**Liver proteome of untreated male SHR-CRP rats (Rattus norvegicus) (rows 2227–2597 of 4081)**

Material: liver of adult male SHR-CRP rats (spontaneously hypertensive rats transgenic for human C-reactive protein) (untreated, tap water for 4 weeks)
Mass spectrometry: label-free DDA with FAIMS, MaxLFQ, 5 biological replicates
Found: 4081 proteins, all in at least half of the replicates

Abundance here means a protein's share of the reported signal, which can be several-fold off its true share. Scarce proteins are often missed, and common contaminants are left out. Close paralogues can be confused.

gene name	abundance (ppm)	detected in
Naprt	24	5/5
Ubl4a	24	5/5
Lmf1	24	5/5
Lpgat1	24	5/5
Pfdn4	24	5/5
Tpx2	24	5/5
Aarsd1	24	5/5
Strn	24	5/5
Vbp1	24	5/5
Prpf40a	24	5/5
Col6a5	24	5/5
Eml4	24	5/5
Man1a2	24	5/5
Timm8b	24	5/5
Mospd2	24	5/5
Herc4	24	5/5
Fxr1	24	5/5
Slc38a3	24	5/5
Zbtb8os	24	5/5
Lmo7	24	5/5
Stom	24	5/5
Eif2s3y	24	5/5
Sdf2	24	5/5
Prxl2b	24	5/5
Acyp1	24	5/5
Lancl1	24	5/5
Ykt6	24	5/5
Rhot1	24	5/5
Srsf4	24	5/5
Ttyh2	24	5/5
Ctbp1	24	5/5
Timm17b	24	5/5
Supt5h	24	5/5
Mgll	24	5/5
Hnrnph1	24	5/5
Cd14	23	5/5
Plin3	23	5/5
Smap1	23	5/5
Taf15	23	5/5
Pnpla8	23	5/5
Ecm1	23	5/5
Cnpy3	23	5/5
Fam210a	23	5/5
Fam98a	23	5/5
Mgst2	23	5/5
F9	23	5/5
Dhrs7b	23	5/5
Cnp	23	5/5
Prep	23	5/5
Ppp6c	23	5/5
Nmnat1	23	5/5
Tmod3	23	5/5
Dpp8	23	5/5
Sf1	23	5/5
Commd2	23	5/5
Ubap2l	23	5/5
Arhgef1	23	5/5
Rdh10	23	5/5
Aqp1	23	5/5
Cpsf6	23	5/5
Rabggtb	23	5/5
Cdv3	23	5/5
Phf3	23	5/5
Aamdc	23	5/5
Tppp	23	5/5
Hspa13	23	5/5
Srp9	23	5/5
Ca14	23	5/5
Parp14	23	5/5
Arsb	23	5/5
Nudt21	23	5/5
Uqcc1	23	5/5
Msrb2	23	5/5
Cd99	23	5/5
Sarnp	23	5/5
Tut7	23	5/5
Urod	23	5/5
Stam	23	5/5
Trmu	23	5/5
Rbmxl1/Rbmxrtl	23	4/5
Lzic	23	5/5
Polr2b	23	5/5
Tmlhe	23	5/5
Mt-cyb	23	5/5
Tinagl1	22	5/5
Ccdc167	22	5/5
Helz2	22	5/5
Hmox1	22	5/5
Fam98b	22	5/5
Cemip2	22	5/5
Cobll1	22	5/5
Utrn	22	5/5
Gps1	22	5/5
Gns	22	5/5
Serpinf1	22	5/5
Pgpep1	22	4/5
Tnpo1	22	5/5
Mvd	22	5/5
Cc2d1b	22	5/5
A0A0G2JWG0	22	5/5
Actr1a	22	5/5
Snx6	22	5/5
Gnl1	22	5/5
Ghitm	22	5/5
Hdac2	22	5/5
Plrg1	22	5/5
P20762	22	5/5
Anpep	22	5/5
Mpeg1	22	5/5
Rbm25	22	5/5
Ppt1	22	5/5
Eps15	22	5/5
Ero1b	22	5/5
Taco1	22	5/5
Tprg1l	22	5/5
Uchl5	22	5/5
Lrat	22	5/5
Hint3	22	5/5
Capg	22	5/5
Hmgb3	22	5/5
Golph3	22	5/5
Fubp1	22	5/5
Dpp7	22	5/5
Pdp2	22	5/5
Lamtor4	22	5/5
Cdc42bpb	22	5/5
Rabggta	22	5/5
Wars2	22	5/5
Mfn1	22	5/5
Stx17	22	5/5
Dpagt1	22	5/5
Kpna2	22	5/5
Gmfg	22	5/5
LOC691828	22	5/5
Ppp2r5a	22	5/5
Ifi35	21	5/5
Washc4	21	5/5
Rnase4	21	5/5
Safb	21	5/5
Hexb	21	5/5
Nmnat3	21	5/5
Sf3a3	21	5/5
Aip	21	5/5
Csnk2a2	21	5/5
Mug2	21	5/5
Golga2	21	5/5
Marcks	21	5/5
Rpia	21	5/5
Fgl1	21	5/5
Phkg2	21	5/5
Rheb	21	5/5
Slc25a25	21	5/5
Sorbs3	21	5/5
Ahcyl1	21	5/5
Snrpa1	21	5/5
Pml	21	5/5
Dnajc19	21	5/5
Epm2a	21	5/5
Mtfr1l	21	5/5
Vps45	21	5/5
Bcs1l	21	5/5
Rbm39	21	5/5
Spag9	21	5/5
Shfl	21	5/5
Akr1b7	21	5/5
Slco2a1	21	5/5
Eif4g2	21	5/5
ifitm3	21	5/5
Palmd	21	5/5
Zc3h15	21	5/5
Mrps7	21	5/5
Uba2	21	5/5
Cul1	21	5/5
Tfrc	21	5/5
Nudcd2	21	5/5
Ptpn6	21	5/5
Snap23	21	5/5
F10	21	5/5
Rps6ka1	21	5/5
Dpm3	21	5/5
Fn3krp	21	5/5
Vps26b	21	5/5
Etfrf1	21	5/5
Aspn	21	5/5
C1qb	21	5/5
Rcn1	20	5/5
Etnppl	20	5/5
Zyx	20	5/5
Smap2	20	5/5
Pfdn5	20	5/5
Dctn3	20	5/5
Impdh2	20	5/5
Rab21	20	5/5
Coro1a	20	5/5
Prps2	20	5/5
Lman2l	20	5/5
Snx1	20	5/5
Ccdc93	20	5/5
Sf3b3	20	5/5
Ythdf3	20	5/5
P16391	20	5/5
Ociad2	20	5/5
Pcnx3	20	4/5
Igkvl6	20	5/5
Lsm6	20	5/5
Ddx21	20	5/5
Ifit1	20	5/5
Stat5b	20	5/5
Rnf14	20	5/5
Syap1	20	5/5
Adpgk	20	5/5
Mtres1	20	5/5
Snrpd1	20	5/5
Dcakd	20	5/5
Abhd5	20	5/5
Ap3d1	20	5/5
Ppil1	20	4/5
Arfgef2	20	5/5
Igfals	20	5/5
Tstd1	20	5/5
Pex1	20	5/5
Idnk	20	5/5
C8g	20	5/5
Snrnp40	20	5/5
Epn1	20	5/5
Acot7	20	5/5
Nckap1	20	5/5
Ccar2	20	5/5
Casp7	20	5/5
Vmp1	19	5/5
Prpf31	19	5/5
Lrrfip1	19	5/5
Kpna3	19	5/5
Skic3	19	5/5
Fbxo6	19	5/5
Wasl	19	5/5
Ppp5c	19	5/5
Rtn4	19	5/5
Nudt9	19	5/5
Ppp1r21	19	5/5
Fam241b	19	5/5
Marchf5	19	5/5
A0A0G2JXG5	19	5/5
Ncstn	19	5/5
Dhrs11	19	5/5
Pgp	19	5/5
Mmaa	19	5/5
Puf60	19	5/5
Nadsyn1	19	5/5
Hgs	19	5/5
Nap1l1	19	5/5
Ces2g	19	5/5
Serpina6	19	5/5
P81828	19	5/5
Pycard	19	5/5
Pex5	19	5/5
Arpp19	19	5/5
Zng1	19	5/5
Chd4	19	5/5
Cd82	19	5/5
Eif2b2	19	5/5
Ddx46	19	5/5
C8b	19	5/5
C1h19orf12	19	4/5
Dkc1	19	5/5
Sugt1	19	5/5
Atxn2l	19	5/5
Dusp23	19	5/5
Mavs	19	5/5
Stau1	19	5/5
Carm1	19	5/5
Smarcc2	19	5/5
Atp6v1h	19	5/5
Pla2g12b	19	5/5
Bin1	19	5/5
Clmn	19	5/5
Pgam5	19	5/5
Usp7	19	5/5
Cmc1	19	5/5
Gnai3	19	5/5
Mt-nd4	19	5/5
F7EZF5	19	5/5
Clk3	19	5/5
Top1	19	5/5
Coq7	19	5/5
Thtpa	19	5/5
Strn3	19	5/5
Abhd1	19	5/5
Rab33b	19	5/5
Mif4gd	19	5/5
Acot8	19	5/5
LOC298111	18	5/5
Pum2	18	4/5
Tmem62	18	5/5
Emc4	18	5/5
Phf11	18	5/5
Abi1	18	5/5
Maip1	18	5/5
Bax	18	5/5
G6pc	18	5/5
Yif1a	18	5/5
Nae1	18	5/5
Myl9	18	5/5
Etl4	18	5/5
Zpr1	18	5/5
Fadd	18	5/5
Armh3	18	5/5
Rab8b	18	5/5
Gch1	18	5/5
Cept1	18	5/5
Acbd3	18	5/5
Ttc39c	18	5/5
Tomm40	18	5/5
Dag1	18	5/5
Mon1a	18	4/5
A0A0G2JTJ9	18	5/5
Cox15	18	5/5
Nudt16	18	5/5
Dpep1	18	5/5
Trim21	18	5/5
Pars2	18	5/5
Sae1	18	5/5
Enpp3	18	5/5
Lsm2	18	5/5
Ttgn1	18	5/5
Csnk1a1	18	5/5
Smpd1	18	5/5
Scfd2	18	5/5
Cul3	18	5/5
Yme1l1	18	5/5
Hccs	18	5/5
Mapk3	18	5/5
Klc4	18	5/5
Zw10	18	5/5
A0A0G2JSV6	18	4/5
Sdc2	18	5/5
Washc5	18	5/5
Abcf2	18	5/5
Dennd10	18	5/5
Smim20	18	5/5
Ubfd1	18	5/5
Cxadr	18	5/5
Rbpms2	18	5/5
Emc6	18	5/5
Hnrnpll	18	5/5
Qki	18	4/5
Atpaf2	18	5/5
Alg2	18	5/5
Tap2	18	5/5
Sec16a	17	5/5
Cyp4v2	17	5/5
Sqstm1	17	5/5
Tmem11	17	5/5
Mrpl37	17	5/5
Rpe	17	5/5
Mx1	17	5/5
Abcb4	17	5/5
Ergic2	17	5/5
Rbpms	17	5/5
Etnk2	17	5/5
Farp1	17	5/5
Ube3c	17	5/5
Nudt2	17	5/5
Tha1	17	5/5
Hectd1	17	5/5
Parp1	17	5/5
Cyp2t1	17	5/5
Slc27a1	17	5/5
Pdcd4	17	5/5
Ngly1	17	5/5
Usp47	17	5/5